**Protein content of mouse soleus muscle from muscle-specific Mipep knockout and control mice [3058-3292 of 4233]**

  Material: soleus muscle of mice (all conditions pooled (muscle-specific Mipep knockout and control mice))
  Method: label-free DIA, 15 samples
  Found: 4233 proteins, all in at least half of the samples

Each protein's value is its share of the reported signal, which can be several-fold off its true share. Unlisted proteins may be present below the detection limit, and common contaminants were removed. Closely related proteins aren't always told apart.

| rank | gene | name | abundance (ppm) | seen in |
| --- | --- | --- | --- | --- |
| 3058 | Nop58 | Nucleolar protein 58 | 8.3 | 15/15 |
| 3059 | Gipc1 | PDZ domain-containing protein GIPC1 | 8.3 | 14/15 |
| 3060 | Pfkl | ATP-dependent 6-phosphofructokinase, liver type | 8.3 | 15/15 |
| 3061 | Hs1bp3 | HCLS1-binding protein 3 | 8.3 | 15/15 |
| 3062 | Gtpbp1 | GTP-binding protein 1 | 8.3 | 15/15 |
| 3063 | Zc3h18 | Zinc finger CCCH domain-containing protein 18 | 8.3 | 15/15 |
| 3064 | Ppp1r27 | Protein phosphatase 1 regulatory subunit 27 | 8.3 | 15/15 |
| 3065 | Aldh3a1 | Aldehyde dehydrogenase, dimeric NADP-preferring | 8.3 | 12/15 |
| 3066 | Sfxn1 | Sideroflexin-1 | 8.3 | 12/15 |
| 3067 | Kcmf1 | E3 ubiquitin-protein ligase KCMF1 | 8.3 | 15/15 |
| 3068 | H6pd | GDH/6PGL endoplasmic bifunctional protein | 8.3 | 15/15 |
| 3069 | Erbin | Erbin | 8.3 | 15/15 |
| 3070 | Metap1d | Methionine aminopeptidase 1D, mitochondrial | 8.3 | 15/15 |
| 3071 | Itgb2 | Integrin beta-2 | 8.3 | 15/15 |
| 3072 | Eif4g3 | Eukaryotic translation initiation factor 4 gamma 3 | 8.3 | 15/15 |
| 3073 | Larp4b | La-related protein 4B | 8.3 | 15/15 |
| 3074 | Puf60 | Poly(U)-binding-splicing factor PUF60 | 8.2 | 15/15 |
| 3075 | Gatc | Glutamyl-tRNA(Gln) amidotransferase subunit C, mitochondrial | 8.2 | 13/15 |
| 3076 | Tubg1/Tubg2 | Tubulin gamma-1 chain | 8.2 | 15/15 |
| 3077 | Mrpl32 | Large ribosomal subunit protein bL32m | 8.2 | 15/15 |
| 3078 | Cdk5rap3 | CDK5 regulatory subunit-associated protein 3 | 8.2 | 15/15 |
| 3079 | Babam2 | BRISC and BRCA1-A complex member 2 | 8.2 | 15/15 |
| 3080 | Egln1 | Egl nine homolog 1 | 8.2 | 15/15 |
| 3081 | Abcb4/Abcb1a | Phosphatidylcholine translocator ABCB4 | 8.2 | 15/15 |
| 3082 | Bloc1s1 | Biogenesis of lysosome-related organelles complex 1 subunit 1 | 8.2 | 14/15 |
| 3083 | Ctsa | Lysosomal protective protein | 8.2 | 15/15 |
| 3084 | Gabarapl1 | Gamma-aminobutyric acid receptor-associated protein-like 1 | 8.2 | 15/15 |
| 3085 | Mettl21c | Protein-lysine methyltransferase METTL21C | 8.2 | 13/15 |
| 3086 | Camk1 | Calcium/calmodulin-dependent protein kinase type 1 | 8.2 | 15/15 |
| 3087 | Celf2 | CUGBP Elav-like family member 2 | 8.2 | 15/15 |
| 3088 | Dcaf6 | DDB1- and CUL4-associated factor 6 | 8.1 | 15/15 |
| 3089 | Adi1 | Acireductone dioxygenase | 8.1 | 15/15 |
| 3090 | Prkdc | DNA-dependent protein kinase catalytic subunit | 8.1 | 11/15 |
| 3091 | Pak3/Pak2 | Serine/threonine-protein kinase PAK 3 | 8.1 | 15/15 |
| 3092 | Nsun2 | RNA cytosine C(5)-methyltransferase NSUN2 | 8.1 | 15/15 |
| 3093 | Igfbp6 | Insulin-like growth factor-binding protein 6 | 8.1 | 15/15 |
| 3094 | Agfg1 | Arf-GAP domain and FG repeat-containing protein 1 | 8.1 | 15/15 |
| 3095 | Golga4 | Golgin subfamily A member 4 | 8.1 | 15/15 |
| 3096 | Dph5 | Diphthine methyl ester synthase | 8 | 15/15 |
| 3097 | Gucy1b1 | Guanylate cyclase soluble subunit beta-1 | 8 | 15/15 |
| 3098 | Ndrg3 | Protein NDRG3 | 8 | 14/15 |
| 3099 | Pi4k2a | Phosphatidylinositol 4-kinase type 2-alpha | 8 | 15/15 |
| 3100 | Them6 | Protein THEM6 | 8 | 15/15 |
| 3101 | Pigk | GPI-anchor transamidase | 8 | 15/15 |
| 3102 | Gusb | Beta-glucuronidase | 8 | 15/15 |
| 3103 | Hip1 | Huntingtin-interacting protein 1 | 8 | 15/15 |
| 3104 | Dyrk1a | Dual specificity tyrosine-phosphorylation-regulated kinase 1A | 8 | 13/15 |
| 3105 | Wdr37 | WD repeat-containing protein 37 | 8 | 15/15 |
| 3106 | Commd9 | COMM domain-containing protein 9 | 8 | 15/15 |
| 3107 | Mrm3 | rRNA methyltransferase 3, mitochondrial | 8 | 8/15 |
| 3108 | Srp9 | Signal recognition particle 9 kDa protein | 7.9 | 15/15 |
| 3109 | Hnmt | Histamine N-methyltransferase | 7.9 | 15/15 |
| 3110 | Timm17a | Mitochondrial import inner membrane translocase subunit Tim17-A | 7.9 | 15/15 |
| 3111 | P01878 | Ig alpha chain C region | 7.9 | 14/15 |
| 3112 | Dhx15 | ATP-dependent RNA helicase DHX15 | 7.9 | 15/15 |
| 3113 | Abraxas2 | BRISC complex subunit Abraxas 2 | 7.9 | 15/15 |
| 3114 | Rhob | Rho-related GTP-binding protein RhoB | 7.9 | 15/15 |
| 3115 | Exoc7 | Exocyst complex component 7 | 7.9 | 15/15 |
| 3116 | Irgq | Immunity-related GTPase family Q protein | 7.9 | 15/15 |
| 3117 | Smc1a | Structural maintenance of chromosomes protein 1A | 7.9 | 15/15 |
| 3118 | Nub1 | NEDD8 ultimate buster 1 | 7.9 | 15/15 |
| 3119 | Synj1 | Synaptojanin-1 | 7.9 | 15/15 |
| 3120 | Tcea3 | Transcription elongation factor A protein 3 | 7.9 | 15/15 |
| 3121 | Thbs2 | Thrombospondin-2 | 7.8 | 13/15 |
| 3122 | Pde6d | Retinal rod rhodopsin-sensitive cGMP 3',5'-cyclic phosphodiesterase subunit delta | 7.8 | 15/15 |
| 3123 | Inpp5a | Inositol polyphosphate-5-phosphatase A | 7.8 | 15/15 |
| 3124 | Supt5h | Transcription elongation factor SPT5 | 7.8 | 15/15 |
| 3125 | Irf3 | Interferon regulatory factor 3 | 7.8 | 15/15 |
| 3126 | Tmem186 | Transmembrane protein 186 | 7.8 | 15/15 |
| 3127 | Pde12 | 2',5'-phosphodiesterase 12 | 7.8 | 15/15 |
| 3128 | F11r | Junctional adhesion molecule A | 7.8 | 14/15 |
| 3129 | Akap8 | A-kinase anchor protein 8 | 7.8 | 15/15 |
| 3130 | Abca9 | ATP-binding cassette sub-family A member 9 | 7.8 | 15/15 |
| 3131 | Hcfc1 | Host cell factor 1 | 7.8 | 15/15 |
| 3132 | Serpine2 | Glia-derived nexin | 7.7 | 15/15 |
| 3133 | Scn4a | Sodium channel protein type 4 subunit alpha | 7.7 | 15/15 |
| 3134 | Igkv12-41 | Immunoglobulin kappa chain variable 12-41 | 7.7 | 14/15 |
| 3135 | Fars2 | Phenylalanine--tRNA ligase, mitochondrial | 7.7 | 15/15 |
| 3136 | Cd63 | CD63 antigen | 7.7 | 12/15 |
| 3137 | Mark3 | MAP/microtubule affinity-regulating kinase 3 | 7.7 | 15/15 |
| 3138 | Pip4k2b | Phosphatidylinositol 5-phosphate 4-kinase type-2 beta | 7.7 | 15/15 |
| 3139 | Lipt2 | Octanoyl-[acyl-carrier-protein]:protein N-octanoyltransferase LIPT2, mitochondrial | 7.7 | 15/15 |
| 3140 | Carm1 | Histone-arginine methyltransferase CARM1 | 7.7 | 15/15 |
| 3141 | Pgpep1 | Pyroglutamyl-peptidase 1 | 7.7 | 15/15 |
| 3142 | F12 | Coagulation factor XII | 7.7 | 15/15 |
| 3143 | Chac2 | Putative glutathione-specific gamma-glutamylcyclotransferase 2 | 7.7 | 14/15 |
| 3144 | Trappc5 | Trafficking protein particle complex subunit 5 | 7.7 | 15/15 |
| 3145 | Rpl37 | Large ribosomal subunit protein eL37 | 7.6 | 15/15 |
| 3146 | Chchd7 | Coiled-coil-helix-coiled-coil-helix domain-containing protein 7 | 7.6 | 15/15 |
| 3147 | Amdhd2 | N-acetylglucosamine-6-phosphate deacetylase | 7.6 | 15/15 |
| 3148 | Hacd3 | Very-long-chain (3R)-3-hydroxyacyl-CoA dehydratase 3 | 7.6 | 15/15 |
| 3149 | Hypk | Huntingtin-interacting protein K | 7.6 | 15/15 |
| 3150 | Ighv1-62-3/Ighv1-72 | Ig heavy chain V region 1-62-3 | 7.6 | 15/15 |
| 3151 | Slc12a4 | Solute carrier family 12 member 4 | 7.6 | 15/15 |
| 3152 | Sirt4 | NAD-dependent protein lipoamidase sirtuin-4, mitochondrial | 7.6 | 14/15 |
| 3153 | Cystm1 | Cysteine-rich and transmembrane domain-containing protein 1 | 7.6 | 15/15 |
| 3154 | Col28a1 | Collagen alpha-1(XXVIII) chain | 7.6 | 15/15 |
| 3155 | Trappc10 | Trafficking protein particle complex subunit 10 | 7.6 | 13/15 |
| 3156 | Stard7 | StAR-related lipid transfer protein 7, mitochondrial | 7.6 | 14/15 |
| 3157 | Prpf40a | Pre-mRNA-processing factor 40 homolog A | 7.6 | 13/15 |
| 3158 | Bst2 | Bone marrow stromal antigen 2 | 7.6 | 15/15 |
| 3159 | Phyh | Phytanoyl-CoA dioxygenase, peroxisomal | 7.6 | 15/15 |
| 3160 | Ifi205a | Interferon-activable protein 205-A | 7.6 | 15/15 |
| 3161 | Cryzl1 | Quinone oxidoreductase-like protein 1 | 7.6 | 8/15 |
| 3162 | Trappc4 | Trafficking protein particle complex subunit 4 | 7.6 | 15/15 |
| 3163 | Grb14 | Growth factor receptor-bound protein 14 | 7.6 | 14/15 |
| 3164 | Tmem161a | Transmembrane protein 161A | 7.6 | 14/15 |
| 3165 | Tm9sf3 | Transmembrane 9 superfamily member 3 | 7.5 | 15/15 |
| 3166 | Mtor | Serine/threonine-protein kinase mTOR | 7.5 | 15/15 |
| 3167 | Coro7 | Coronin-7 | 7.5 | 15/15 |
| 3168 | Serpina1e | Alpha-1-antitrypsin 1-5 | 7.5 | 12/15 |
| 3169 | S100a9 | Protein S100-A9 | 7.5 | 15/15 |
| 3170 | Nfix | Nuclear factor 1 X-type | 7.5 | 15/15 |
| 3171 | Ntpcr | Cancer-related nucleoside-triphosphatase homolog | 7.5 | 14/15 |
| 3172 | Myo1e | Unconventional myosin-Ie | 7.5 | 11/15 |
| 3173 | Jup | Junction plakoglobin | 7.5 | 15/15 |
| 3174 | Stam | Signal transducing adapter molecule 1 | 7.5 | 15/15 |
| 3175 | Usp28 | Ubiquitin carboxyl-terminal hydrolase 28 | 7.4 | 14/15 |
| 3176 | Lyve1 | Lymphatic vessel endothelial hyaluronic acid receptor 1 | 7.4 | 15/15 |
| 3177 | Pip4k2a/Pip4k2b | Phosphatidylinositol 5-phosphate 4-kinase type-2 alpha | 7.4 | 15/15 |
| 3178 | Rab3gap2 | Rab3 GTPase-activating protein non-catalytic subunit | 7.4 | 15/15 |
| 3179 | Ifitm3 | Interferon-induced transmembrane protein 3 | 7.4 | 14/15 |
| 3180 | Cth | Cystathionine gamma-lyase | 7.4 | 15/15 |
| 3181 | Rimoc1 | RAB7A-interacting MON1-CCZ1 complex subunit 1 | 7.4 | 15/15 |
| 3182 | Abhd10 | Palmitoyl-protein thioesterase ABHD10, mitochondrial | 7.4 | 15/15 |
| 3183 | Ldah | Lipid droplet-associated hydrolase | 7.3 | 15/15 |
| 3184 | Sacs | Sacsin | 7.3 | 15/15 |
| 3185 | Osbpl11/Osbpl10 | Oxysterol-binding protein-related protein 11 | 7.3 | 15/15 |
| 3186 | Uck1 | Uridine-cytidine kinase 1 | 7.3 | 15/15 |
| 3187 | Bcas1 | Breast carcinoma-amplified sequence 1 homolog | 7.3 | 12/15 |
| 3188 | Dpm1 | Dolichol-phosphate mannosyltransferase subunit 1 | 7.3 | 15/15 |
| 3189 | Nde1 | Nuclear distribution protein nudE homolog 1 | 7.3 | 15/15 |
| 3190 | Rbfox2 | RNA binding protein fox-1 homolog 2 | 7.3 | 15/15 |
| 3191 | Wdr5 | WD repeat-containing protein 5 | 7.3 | 14/15 |
| 3192 | Ubfd1 | Ubiquitin domain-containing protein UBFD1 | 7.3 | 15/15 |
| 3193 | Strip1 | Striatin-interacting protein 1 | 7.3 | 12/15 |
| 3194 | Ak4 | Adenylate kinase 4, mitochondrial | 7.3 | 15/15 |
| 3195 | Mta2 | Metastasis-associated protein MTA2 | 7.3 | 15/15 |
| 3196 | Khdrbs3 | KH domain-containing, RNA-binding, signal transduction-associated protein 3 | 7.3 | 14/15 |
| 3197 | Smarcc2 | SWI/SNF complex subunit SMARCC2 | 7.3 | 15/15 |
| 3198 | Abcg2 | Broad substrate specificity ATP-binding cassette transporter ABCG2 | 7.3 | 15/15 |
| 3199 | Hspbp1 | Hsp70-binding protein 1 | 7.3 | 15/15 |
| 3200 | Slc25a10 | Mitochondrial dicarboxylate carrier | 7.3 | 15/15 |
| 3201 | Tbcd | Tubulin-specific chaperone D | 7.2 | 15/15 |
| 3202 | Adss2 | Adenylosuccinate synthetase isozyme 2 | 7.2 | 15/15 |
| 3203 | Cdc5l | Cell division cycle 5-like protein | 7.2 | 15/15 |
| 3204 | Art1 | GPI-linked NAD(P)(+)--arginine ADP-ribosyltransferase 1 | 7.2 | 15/15 |
| 3205 | Esam | Endothelial cell-selective adhesion molecule | 7.2 | 15/15 |
| 3206 | Ngrn | Neugrin | 7.2 | 8/15 |
| 3207 | Clns1a | Methylosome subunit pICln | 7.2 | 14/15 |
| 3208 | Fadd | FAS-associated death domain protein | 7.2 | 15/15 |
| 3209 | Smarce1 | SWI/SNF-related matrix-associated actin-dependent regulator of chromatin subfamily E member 1 | 7.2 | 15/15 |
| 3210 | Psmg4 | Proteasome assembly chaperone 4 | 7.2 | 15/15 |
| 3211 | Nt5c1a | Cytosolic 5'-nucleotidase 1A | 7.2 | 15/15 |
| 3212 | Pmp2 | Myelin P2 protein | 7.2 | 14/15 |
| 3213 | Uckl1 | Uridine-cytidine kinase-like 1 | 7.2 | 15/15 |
| 3214 | Cwc27 | Spliceosome-associated protein CWC27 homolog | 7.2 | 15/15 |
| 3215 | Tcerg1 | Transcription elongation regulator 1 | 7.2 | 15/15 |
| 3216 | Trmu | Mitochondrial tRNA-specific 2-thiouridylase 1 | 7.2 | 15/15 |
| 3217 | Wasf2 | Actin-binding protein WASF2 | 7.2 | 15/15 |
| 3218 | Pus1 | Pseudouridylate synthase 1 homolog | 7.2 | 12/15 |
| 3219 | Fam234a | Protein FAM234A | 7.2 | 15/15 |
| 3220 | TCAIM | T-cell activation inhibitor, mitochondrial | 7.2 | 15/15 |
| 3221 | Ncln | BOS complex subunit NCLN | 7.2 | 15/15 |
| 3222 | Surf6 | Surfeit locus protein 6 | 7.2 | 15/15 |
| 3223 | Polr2b | DNA-directed RNA polymerase II subunit RPB2 | 7.1 | 15/15 |
| 3224 | Fcgr2 | Low affinity immunoglobulin gamma Fc region receptor II | 7.1 | 14/15 |
| 3225 | Alg2 | Alpha-1,3/1,6-mannosyltransferase ALG2 | 7.1 | 14/15 |
| 3226 | Lpgat1 | Acyl-CoA:lysophosphatidylglycerol acyltransferase 1 | 7.1 | 15/15 |
| 3227 | Cyp2f2 | Cytochrome P450 2F2 | 7.1 | 14/15 |
| 3228 | Ddx46 | Probable ATP-dependent RNA helicase DDX46 | 7.1 | 15/15 |
| 3229 | Pnkp | Bifunctional polynucleotide phosphatase/kinase | 7.1 | 15/15 |
| 3230 | Hsd11b1 | 11-beta-hydroxysteroid dehydrogenase 1 | 7.1 | 15/15 |
| 3231 | Tgfb1i1 | Transforming growth factor beta-1-induced transcript 1 protein | 7.1 | 15/15 |
| 3232 | Abi1 | Abl interactor 1 | 7.1 | 15/15 |
| 3233 | Mars2 | Methionine--tRNA ligase, mitochondrial | 7.1 | 15/15 |
| 3234 | Vps13a | Intermembrane lipid transfer protein VPS13A | 7.1 | 15/15 |
| 3235 | Nisch | Nischarin | 7.1 | 15/15 |
| 3236 | Nras/Hras | GTPase NRas | 7 | 13/15 |
| 3237 | Pnn | Pinin | 7 | 15/15 |
| 3238 | Fkbp10 | Peptidyl-prolyl cis-trans isomerase FKBP10 | 7 | 15/15 |
| 3239 | Gfpt1 | Glutamine--fructose-6-phosphate aminotransferase [isomerizing] 1 | 7 | 15/15 |
| 3240 | Fmnl3 | Formin-like protein 3 | 7 | 13/15 |
| 3241 | Shoc2 | Leucine-rich repeat protein SHOC-2 | 7 | 15/15 |
| 3242 | Myorg | Myogenesis-regulating glycosidase | 7 | 15/15 |
| 3243 | Rptor | Regulatory-associated protein of mTOR | 7 | 15/15 |
| 3244 | C1qtnf9 | Complement C1q and tumor necrosis factor-related protein 9 | 7 | 15/15 |
| 3245 | Stk38 | Serine/threonine-protein kinase 38 | 7 | 15/15 |
| 3246 | Ergic3 | Endoplasmic reticulum-Golgi intermediate compartment protein 3 | 7 | 15/15 |
| 3247 | Epb41l3 | Band 4.1-like protein 3 | 7 | 12/15 |
| 3248 | Mogs | Mannosyl-oligosaccharide glucosidase | 7 | 15/15 |
| 3249 | Trip12 | E3 ubiquitin-protein ligase TRIP12 | 7 | 15/15 |
| 3250 | Cert1 | Ceramide transfer protein | 7 | 15/15 |
| 3251 | Ptk2 | Focal adhesion kinase 1 | 6.9 | 15/15 |
| 3252 | Oga | Protein O-GlcNAcase | 6.9 | 15/15 |
| 3253 | L3hypdh | Trans-L-3-hydroxyproline dehydratase | 6.9 | 13/15 |
| 3254 | Sart3 | Spliceosome associated factor 3, U4/U6 recycling protein | 6.9 | 15/15 |
| 3255 | Kif2a | Kinesin-like protein KIF2A | 6.9 | 15/15 |
| 3256 | Pcna | Proliferating cell nuclear antigen | 6.9 | 15/15 |
| 3257 | Aars2 | Alanine--tRNA ligase, mitochondrial | 6.9 | 15/15 |
| 3258 | Wasl | Actin nucleation-promoting factor WASL | 6.9 | 15/15 |
| 3259 | Glrx2 | Glutaredoxin-2, mitochondrial | 6.9 | 12/15 |
| 3260 | Vti1a | Vesicle transport through interaction with t-SNAREs homolog 1A | 6.9 | 14/15 |
| 3261 | Kif1c | Kinesin-like protein KIF1C | 6.9 | 15/15 |
| 3262 | Mul1 | Mitochondrial ubiquitin ligase activator of NFKB 1 | 6.9 | 14/15 |
| 3263 | Commd3 | COMM domain-containing protein 3 | 6.9 | 15/15 |
| 3264 | Wbp11 | WW domain-binding protein 11 | 6.9 | 15/15 |
| 3265 | Syngr1 | Synaptogyrin-1 | 6.9 | 11/15 |
| 3266 | Plin5 | Perilipin-5 | 6.9 | 15/15 |
| 3267 | Enah | Protein enabled homolog | 6.8 | 15/15 |
| 3268 | Rae1 | mRNA export factor | 6.8 | 13/15 |
| 3269 | Otud4 | OTU domain-containing protein 4 | 6.8 | 15/15 |
| 3270 | Pcnt | Pericentrin | 6.8 | 15/15 |
| 3271 | Elp1 | Elongator complex protein 1 | 6.8 | 15/15 |
| 3272 | Ptpn23 | Tyrosine-protein phosphatase non-receptor type 23 | 6.8 | 15/15 |
| 3273 | Ddx28 | Probable ATP-dependent RNA helicase DDX28 | 6.8 | 14/15 |
| 3274 | Abcd2 | ATP-binding cassette sub-family D member 2 | 6.8 | 15/15 |
| 3275 | Efemp2 | EGF-containing fibulin-like extracellular matrix protein 2 | 6.8 | 15/15 |
| 3276 | Clcn1 | Chloride channel protein 1 | 6.8 | 11/15 |
| 3277 | Ppox | Protoporphyrinogen oxidase | 6.8 | 15/15 |
| 3278 | Chd1l | Chromodomain-helicase-DNA-binding protein 1-like | 6.8 | 12/15 |
| 3279 | Obsl1 | Obscurin-like protein 1 | 6.8 | 14/15 |
| 3280 | Xpo4 | Exportin-4 | 6.7 | 15/15 |
| 3281 | Arhgef1 | Rho guanine nucleotide exchange factor 1 | 6.7 | 14/15 |
| 3282 | Pdlim4 | PDZ and LIM domain protein 4 | 6.7 | 15/15 |
| 3283 | Vars2 | Valine--tRNA ligase, mitochondrial | 6.7 | 15/15 |
| 3284 | Tbc1d15 | TBC1 domain family member 15 | 6.7 | 12/15 |
| 3285 | Mvk | Mevalonate kinase | 6.7 | 15/15 |
| 3286 | Snrpb2 | U2 small nuclear ribonucleoprotein B'' | 6.7 | 15/15 |
| 3287 | Cd55 | Complement decay-accelerating factor, GPI-anchored | 6.7 | 15/15 |
| 3288 | Mup2 | Major urinary protein 2 | 6.7 | 15/15 |
| 3289 | Gosr2 | Golgi SNAP receptor complex member 2 | 6.7 | 13/15 |
| 3290 | Golga2 | Golgin subfamily A member 2 | 6.7 | 15/15 |
| 3291 | Aox1 | Aldehyde oxidase 1 | 6.6 | 14/15 |
| 3292 | Armc8 | Armadillo repeat-containing protein 8 | 6.6 | 15/15 |